**F1F0 ATP synthase subunit i (ATP18) in Candida albicans**

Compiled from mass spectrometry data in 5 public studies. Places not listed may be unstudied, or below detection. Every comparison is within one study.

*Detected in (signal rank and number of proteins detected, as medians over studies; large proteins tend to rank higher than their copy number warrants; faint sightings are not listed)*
• cultured cells — rank 570 of 3600 (3 studies, 140 to 640)
• bone marrow-derived macrophages (Mus musculus with Candida albicans) — rank 1900 of 9300 (1 study)

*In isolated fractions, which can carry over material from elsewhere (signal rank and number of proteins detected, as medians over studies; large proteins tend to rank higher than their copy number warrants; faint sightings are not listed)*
• cultured cells, mitochondria — rank 340 of 2000 (1 study)